**Trypanosoma cruzi TCDM_04149 (Protein dpy-30)**

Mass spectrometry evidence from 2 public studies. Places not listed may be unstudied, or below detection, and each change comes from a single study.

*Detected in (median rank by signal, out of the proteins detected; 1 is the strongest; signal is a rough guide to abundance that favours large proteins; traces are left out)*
cultured cells (Trypanosoma cruzi with Rattus norvegicus); rank 840 of 3100 (1 study)
cultured cells; rank 1100 of 3400 (2 studies, 880 to 1300)

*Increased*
Trypanosoma cruzi Sylvio X10 metacyclic trypomastigotes purified from culture vs Trypanosoma cruzi Sylvio X10 epimastigotes from axenic culture; metacyclic trypomastigotes vs epimastigotes: 3.2× (n=4)
Trypanosoma cruzi Sylvio X10 cell culture-derived trypomastigotes from infected H9-C2 cardiomyocyte cultures vs Trypanosoma cruzi Sylvio X10 epimastigotes from axenic culture; cell-derived trypomastigotes vs epimastigotes: 2.3× (n=4)